Title: Pseudomonas aeruginosa PA14_64000 (Putative translation initiation factor SUI1)

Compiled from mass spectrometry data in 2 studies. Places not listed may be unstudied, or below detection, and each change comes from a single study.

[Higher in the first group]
* nutrient-replete growth vs 48 h nitrogen starvation, in Pseudomonas aeruginosa UCBPP-PA14 cells in MOPS minimal medium: 2.5x (n=4)

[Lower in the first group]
* 6 h vs 1 h of growth, in Pseudomonas aeruginosa PA14 liquid cultures: 3.3x (n=4)
* 10 h vs 1 h of growth, in Pseudomonas aeruginosa PA14 liquid cultures: 2.7x (n=4)